# Pdhb – Pyruvate dehydrogenase E1 component subunit beta, mitochondrial in Drosophila melanogaster

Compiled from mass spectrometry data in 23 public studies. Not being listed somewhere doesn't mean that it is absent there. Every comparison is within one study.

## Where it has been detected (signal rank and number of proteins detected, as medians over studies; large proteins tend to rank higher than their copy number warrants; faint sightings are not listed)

* flight muscle; rank 59 of 2200 (1 study)
* whole body; rank 76 of 2500 (4 studies, 43 to 130)
* head; rank 120 of 4600 (4 studies, 76 to 190)
* larva; rank 250 of 5100 (2 studies, 180 to 310)
* prepupa; rank 290 of 6900 (1 study)
* female reproductive tract; rank 190 of 1700 (1 study)
* testis; rank 410 of 5700 (1 study)
* embryo; rank 230 of 1600 (1 study)
* midgut; rank 280 of 1400 (3 studies, 180 to 530)
* S2R+ cells; rank 540 of 4200 (1 study)
* male accessory gland; rank 340 of 1500 (1 study)
* S2 cells; rank 430 of 1400 (1 study)
* S2 cells (Drosophila melanogaster with Cricket paralysis virus); rank 460 of 1400 (1 study)
* trachea; rank 350 of 700 (1 study)

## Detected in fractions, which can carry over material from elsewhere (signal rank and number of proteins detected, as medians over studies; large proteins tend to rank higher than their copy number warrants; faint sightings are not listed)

* brain, mitochondria; rank 98 of 2000 (1 study)
* Kc167 cells, nucleus; rank 190 of 3600 (1 study)
* L2-4 cells, membranes; rank 360 of 3900 (1 study)
* L2-4 cells, soluble nuclear extract; rank 360 of 3800 (1 study)
* L2-4 cells, final pellet; rank 370 of 3300 (1 study)
* L2-4 cells, chromatin; rank 570 of 3400 (1 study)
* L2-4 cells, cytoplasm; rank 890 of 3300 (1 study)

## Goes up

* dissected guts of adult male Drosophila melanogaster | P. entomophila infection (6 h) vs uninfected | 2x (n=5)
* dissected guts of adult male Drosophila melanogaster | P. entomophila infection (16 h) vs uninfected | 2.1x (n=5)
* dissected guts of adult female Drosophila melanogaster | P. entomophila infection (16 h) vs uninfected | 2.2x (n=5)

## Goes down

* indirect flight muscles of adult Drosophila melanogaster | salm knockdown vs wild type | 2.9x (n=2)

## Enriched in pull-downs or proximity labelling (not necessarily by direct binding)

* GFP-trap pull-downs from Drosophila S2R+ cells | Myc-GFP-Hakai long pull-down vs Myc-GFP alone | 2.4x (n=2)

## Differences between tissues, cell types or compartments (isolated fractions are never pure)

* Drosophila melanogaster | jump muscle vs flight muscle | 11x lower (n=2)